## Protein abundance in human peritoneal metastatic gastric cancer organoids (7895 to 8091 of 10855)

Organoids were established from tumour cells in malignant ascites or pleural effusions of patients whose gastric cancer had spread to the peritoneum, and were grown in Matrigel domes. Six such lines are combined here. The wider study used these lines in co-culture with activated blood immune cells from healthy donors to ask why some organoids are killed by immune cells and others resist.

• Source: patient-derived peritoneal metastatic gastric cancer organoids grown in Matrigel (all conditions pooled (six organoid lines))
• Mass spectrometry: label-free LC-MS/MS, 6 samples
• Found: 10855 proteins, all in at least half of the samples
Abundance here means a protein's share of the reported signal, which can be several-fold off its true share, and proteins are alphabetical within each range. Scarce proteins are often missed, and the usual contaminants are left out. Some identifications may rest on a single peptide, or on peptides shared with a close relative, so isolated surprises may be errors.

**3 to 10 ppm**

| gene | accession | description |
| --- | --- | --- |
| A1CF | Q9NQ94 | APOBEC1 complementation factor |
| ACE2 | Q9BYF1 | Angiotensin-converting enzyme 2 |
| ADAMTS13 | Q76LX8 | A disintegrin and metalloproteinase with thrombospondin motifs 13 |
| ADCY9 | O60503 | Adenylate cyclase type 9 |
| ADGRL2 | O95490 | Adhesion G protein-coupled receptor L2 |
| AGTPBP1 | Q9UPW5 | Cytosolic carboxypeptidase 1 |
| AKAP11 | Q9UKA4 | A-kinase anchor protein 11 |
| AKR1C4 | P17516 | Aldo-keto reductase family 1 member C4 |
| ALKBH1 | Q13686 | Nucleic acid dioxygenase ALKBH1 |
| ALOX5 | P09917 | Polyunsaturated fatty acid 5-lipoxygenase |
| ANGEL1 | Q9UNK9 | Protein angel homolog 1 |
| ANKRD10 | Q9NXR5 | Ankyrin repeat domain-containing protein 10 |
| AP4B1 | Q9Y6B7 | AP-4 complex subunit beta-1 |
| AP5M1 | Q9H0R1 | AP-5 complex subunit mu-1 |
| APEX2 | Q9UBZ4 | DNA-(apurinic or apyrimidinic site) endonuclease 2 |
| ARHGAP39 | Q9C0H5 | Rho GTPase-activating protein 39 |
| ASH1L | Q9NR48 | Histone-lysine N-methyltransferase ASH1L |
| ASXL3 | Q9C0F0 | Putative Polycomb group protein ASXL3 |
| ATG14 | Q6ZNE5 | Beclin 1-associated autophagy-related key regulator |
| ATRIP | Q8WXE1 | ATR-interacting protein |
| BCAS3 | Q9H6U6 | BCAS3 microtubule associated cell migration factor |
| BTNL8 | Q6UX41 | Butyrophilin-like protein 8 |
| C1orf52 | Q8N6N3 | UPF0690 protein C1orf52 |
| CA4 | P22748 | Carbonic anhydrase 4 |
| CA9 | Q16790 | Carbonic anhydrase 9 |
| CAMSAP2 | Q08AD1 | Calmodulin-regulated spectrin-associated protein 2 |
| CCDC120 | Q96HB5 | Coiled-coil domain-containing protein 120 |
| CCL15 | Q16663 | C-C motif chemokine 15 |
| CDAN1 | Q8IWY9 | Codanin-1 |
| CDC42EP2 | O14613 | Cdc42 effector protein 2 |
| CDC45 | O75419 | Cell division control protein 45 homolog |
| CDPF1 | Q6NVV7 | Cysteine-rich DPF motif domain-containing protein 1 |
| CDX2 | Q99626 | Homeobox protein CDX-2 |
| CENPA | P49450 | Histone H3-like centromeric protein A |
| CEP350 | Q5VT06 | Centrosome-associated protein 350 |
| CEP57 | Q86XR8 | Centrosomal protein of 57 kDa |
| CEP78 | Q5JTW2 | Centrosomal protein of 78 kDa |
| CETN3 | O15182 | Centrin-3 |
| CLK2 | P49760 | Dual specificity protein kinase CLK2 |
| CLN8 | Q9UBY8 | Protein CLN8 |
| CNST | Q6PJW8 | Consortin |
| COLEC10 | Q9Y6Z7 | Collectin-10 |
| COMMD8 | Q9NX08 | COMM domain-containing protein 8 |
| CRADD | P78560 | Death domain-containing protein CRADD |
| CRAMP1 | Q96RY5 | Protein cramped-like |
| CRIM1 | Q9NZV1 | Cysteine-rich motor neuron 1 protein |
| CRYM | Q14894 | Ketimine reductase mu-crystallin |
| DCAF4 | Q8WV16 | DDB1- and CUL4-associated factor 4 |
| DCP1B | Q8IZD4 | mRNA-decapping enzyme 1B |
| DDX11 | Q96FC9 | ATP-dependent DNA helicase DDX11 |
| DENND11 | A4D1U4 | DENN domain-containing protein 11 |
| DENND5B | Q6ZUT9 | DENN domain-containing protein 5B |
| DHRS4L2 | Q6PKH6 | Dehydrogenase/reductase SDR family member 4-like 2 |
| DIPK1B | Q5VUD6 | Divergent protein kinase domain 1B |
| DIS3L | Q8TF46 | DIS3-like exonuclease 1 |
| DNLZ | Q5SXM8 | DNL-type zinc finger protein |
| DTNB | O60941 | Dystrobrevin beta |
| DUSP14 | O95147 | Dual specificity protein phosphatase 14 |
| DYNC2LI1 | Q8TCX1 | Cytoplasmic dynein 2 light intermediate chain 1 |
| EEIG1 | Q5T9C2 | Early estrogen-induced gene 1 protein |
| FBH1 | Q8NFZ0 | F-box DNA helicase 1 |
| FBXO44 | Q9H4M3 | F-box only protein 44 |
| FHDC1 | Q9C0D6 | FH2 domain-containing protein 1 |
| FKBP7 | Q9Y680 | Peptidyl-prolyl cis-trans isomerase FKBP7 |
| FNIP1 | Q8TF40 | Folliculin-interacting protein 1 |
| FZD7 | O75084 | Frizzled-7 |
| GGACT | Q9BVM4 | Gamma-glutamylaminecyclotransferase |
| GNA12 | Q03113 | Guanine nucleotide-binding protein subunit alpha-12 |
| GPD1 | P21695 | Glycerol-3-phosphate dehydrogenase [NAD(+)], cytoplasmic |
| GPRIN1 | Q7Z2K8 | G protein-regulated inducer of neurite outgrowth 1 |
| GSDMA | Q96QA5 | Gasdermin-A |
| GSTA4 | O15217 | Glutathione S-transferase A4 |
| GZF1 | Q9H116 | GDNF-inducible zinc finger protein 1 |
| HAUS3 | Q68CZ6 | HAUS augmin-like complex subunit 3 |
| HMG20B | Q9P0W2 | SWI/SNF-related matrix-associated actin-dependent regulator of chromatin subfamily E member 1-related |
| HNF1B | P35680 | Hepatocyte nuclear factor 1-beta |
| HOXA3 | O43365 | Homeobox protein Hox-A3 |
| HS6ST1 | O60243 | Heparan-sulfate 6-O-sulfotransferase 1 |
| ICOSLG | O75144 | ICOS ligand |
| IGFBP6 | P24592 | Insulin-like growth factor-binding protein 6 |
| IL5RA | Q01344 | Interleukin-5 receptor subunit alpha |
| ING1 | Q9UK53 | Inhibitor of growth protein 1 |
| KAT5 | Q92993 | Histone acetyltransferase KAT5 |
| KCNN1 | Q92952 | Small conductance calcium-activated potassium channel protein 1 |
| KDM4B | O94953 | Lysine-specific demethylase 4B |
| KIAA0930 | Q6ICG6 | Uncharacterized protein KIAA0930 |
| KLF13 | Q9Y2Y9 | Krueppel-like factor 13 |
| KLHL18 | O94889 | Kelch-like protein 18 |
| KLHL20 | Q9Y2M5 | Kelch-like protein 20 |
| KXD1 | Q9BQD3 | KxDL motif-containing protein 1 |
| L1CAM | P32004 | Neural cell adhesion molecule L1 |
| LCA5 | Q86VQ0 | Lebercilin |
| LGR4 | Q9BXB1 | Leucine-rich repeat-containing G-protein coupled receptor 4 |
| LRP5 | O75197 | Low-density lipoprotein receptor-related protein 5 |
| LRP8 | Q14114 | Low-density lipoprotein receptor-related protein 8 |
| LRRC4C | Q9HCJ2 | Leucine-rich repeat-containing protein 4C |
| LRRTM1 | Q86UE6 | Leucine-rich repeat transmembrane neuronal protein 1 |
| LYSMD1 | Q96S90 | LysM and putative peptidoglycan-binding domain-containing protein 1 |
| MAPK4 | P31152 | Mitogen-activated protein kinase 4 |
| MCRIP2 | Q9BUT9 | MAPK regulated corepressor interacting protein 2 |
| MED11 | Q9P086 | Mediator of RNA polymerase II transcription subunit 11 |
| MED26 | O95402 | Mediator of RNA polymerase II transcription subunit 26 |
| MERTK | Q12866 | Tyrosine-protein kinase Mer |
| MFAP3 | P55082 | Microfibril-associated glycoprotein 3 |
| MFSD12 | Q6NUT3 | Major facilitator superfamily domain-containing protein 12 |
| MFSD8 | Q8NHS3 | Major facilitator superfamily domain-containing protein 8 |
| MIF4GD | A9UHW6 | MIF4G domain-containing protein |
| MIS18A | Q9NYP9 | Protein Mis18-alpha |
| MLX | Q9UH92 | Max-like protein X |
| MTERF2 | Q49AM1 | Transcription termination factor 2, mitochondrial |
| MYH2 | Q9UKX2 | Myosin-2 |
| NBEA | Q8NFP9 | Neurobeachin |
| NCS1 | P62166 | Neuronal calcium sensor 1 |
| NDFIP2 | Q9NV92 | NEDD4 family-interacting protein 2 |
| NEK8 | Q86SG6 | Serine/threonine-protein kinase Nek8 |
| NIN | Q8N4C6 | Ninein |
| NOTCH1 | P46531 | Neurogenic locus notch homolog protein 1 |
| NPDC1 | Q9NQX5 | Neural proliferation differentiation and control protein 1 |
| OIP5 | O43482 | Protein Mis18-beta |
| ORAI1 | Q96D31 | Calcium release-activated calcium channel protein 1 |
| PABIR1 | Q96E09 | PPP2R1A-PPP2R2A-interacting phosphatase regulator 1 |
| PANK1 | Q8TE04 | Pantothenate kinase 1 |
| PDE4D | Q08499 | 3',5'-cyclic-AMP phosphodiesterase 4D |
| PDSS1 | Q5T2R2 | All trans-polyprenyl-diphosphate synthase PDSS1 |
| PDX1 | P52945 | Pancreas/duodenum homeobox protein 1 |
| PFKFB4 | Q16877 | 6-phosphofructo-2-kinase/fructose-2,6-bisphosphatase 4 |
| PLA2G10 | O15496 | Group 10 secretory phospholipase A2 |
| PLEKHH3 | Q7Z736 | Pleckstrin homology domain-containing family H member 3 |
| PLEKHM2 | Q8IWE5 | Pleckstrin homology domain-containing family M member 2 |
| PLIN4 | Q96Q06 | Perilipin-4 |
| PLPP3 | O14495 | Phospholipid phosphatase 3 |
| PRXL2C | Q7RTV5 | Peroxiredoxin-like 2C |
| PSMC3IP | Q9P2W1 | Homologous-pairing protein 2 homolog |
| PTPRH | Q9HD43 | Receptor-type tyrosine-protein phosphatase H |
| PWWP2B | Q6NUJ5 | PWWP domain-containing protein 2B |
| PYROXD2 | Q8N2H3 | Pyridine nucleotide-disulfide oxidoreductase domain-containing protein 2 |
| QSER1 | Q2KHR3 | Glutamine and serine-rich protein 1 |
| R3HDM2 | Q9Y2K5 | R3H domain-containing protein 2 |
| RAB11FIP3 | O75154 | Rab11 family-interacting protein 3 |
| RAD51AP1 | Q96B01 | RAD51-associated protein 1 |
| RAPGEF2 | Q9Y4G8 | Rap guanine nucleotide exchange factor 2 |
| RBSN | Q9H1K0 | Rabenosyn-5 |
| RCAN3 | Q9UKA8 | Calcipressin-3 |
| REPS2 | Q8NFH8 | RalBP1-associated Eps domain-containing protein 2 |
| RGS19 | P49795 | Regulator of G-protein signaling 19 |
| RND3 | P61587 | Rho-related GTP-binding protein RhoE |
| SDHAF2 | Q9NX18 | Succinate dehydrogenase assembly factor 2, mitochondrial |
| SECISBP2 | Q96T21 | Selenocysteine insertion sequence-binding protein 2 |
| SFI1 | A8K8P3 | Protein SFI1 homolog |
| SGTB | Q96EQ0 | Small glutamine-rich tetratricopeptide repeat-containing protein beta |
| SH2D5 | Q6ZV89 | SH2 domain-containing protein 5 |
| SH3BP2 | P78314 | SH3 domain-binding protein 2 |
| SH3RF1 | Q7Z6J0 | E3 ubiquitin-protein ligase SH3RF1 |
| SH3RF2 | Q8TEC5 | E3 ubiquitin-protein ligase SH3RF2 |
| SIKE1 | Q9BRV8 | Suppressor of IKBKE 1 |
| SKA2 | Q8WVK7 | Spindle and kinetochore-associated protein 2 |
| SLC35B1 | P78383 | Solute carrier family 35 member B1 |
| SMPD1 | P17405 | Sphingomyelin phosphodiesterase |
| SPRY4 | Q9C004 | Protein sprouty homolog 4 |
| STRADA | Q7RTN6 | STE20-related kinase adapter protein alpha |
| SUCO | Q9UBS9 | SUN domain-containing ossification factor |
| SUV39H2 | Q9H5I1 | Histone-lysine N-methyltransferase SUV39H2 |
| TAB2 | Q9NYJ8 | TGF-beta-activated kinase 1 and MAP3K7-binding protein 2 |
| TATDN3 | Q17R31 | Deoxyribonuclease TATDN3 |
| TFF3 | Q07654 | Trefoil factor 3 |
| TFPI | P10646 | Tissue factor pathway inhibitor |
| TFPT | P0C1Z6 | TCF3 fusion partner |
| TMCO4 | Q5TGY1 | Transmembrane and coiled-coil domain-containing protein 4 |
| TMEM106A | Q96A25 | Transmembrane protein 106A |
| TMEM120B | A0PK00 | Transmembrane protein 120B |
| TMEM163 | Q8TC26 | Transmembrane protein 163 |
| TMEM208 | Q9BTX3 | Transmembrane protein 208 |
| TMEM267 | Q0VDI3 | Transmembrane protein 267 |
| TMT1A | Q9H8H3 | Thiol S-methyltransferase TMT1A |
| TPRG1 | Q6ZUI0 | Tumor protein p63-regulated gene 1 protein |
| TRAK2 | O60296 | Trafficking kinesin-binding protein 2 |
| TRIM13 | O60858 | E3 ubiquitin-protein ligase TRIM13 |
| TRPM5 | Q9NZQ8 | Transient receptor potential cation channel subfamily M member 5 |
| TTC28 | Q96AY4 | Tetratricopeptide repeat protein 28 |
| TTC33 | Q6PID6 | Tetratricopeptide repeat protein 33 |
| UBA7 | P41226 | Ubiquitin-like modifier-activating enzyme 7 |
| UNC119 | Q13432 | Protein unc-119 homolog A |
| WDCP | Q9H6R7 | WD repeat and coiled-coil-containing protein |
| XDH | P47989 | Xanthine dehydrogenase/oxidase |
| XYLT1 | Q86Y38 | Xylosyltransferase 1 |
| YY2 | O15391 | Transcription factor YY2 |
| ZBED1 | O96006 | E3 SUMO-protein ligase ZBED1 |
| ZC3H12A | Q5D1E8 | Endoribonuclease ZC3H12A |
| ZDHHC7 | Q9NXF8 | Palmitoyltransferase ZDHHC7 |
| ZFAND3 | Q9H8U3 | AN1-type zinc finger protein 3 |
| ZG16B | Q96DA0 | Pancreatic adenocarcinoma up-regulated factor |
| ZHX1 | Q9UKY1 | Zinc fingers and homeoboxes protein 1 |
| ZMYM1 | Q5SVZ6 | Zinc finger MYM-type protein 1 |
| ZNF408 | Q9H9D4 | Zinc finger protein 408 |
| ZNF649 | Q9BS31 | Zinc finger protein 649 |
| ZNF7 | P17097 | Zinc finger protein 7 |
| ZNF773 | Q6PK81 | Zinc finger protein 773 |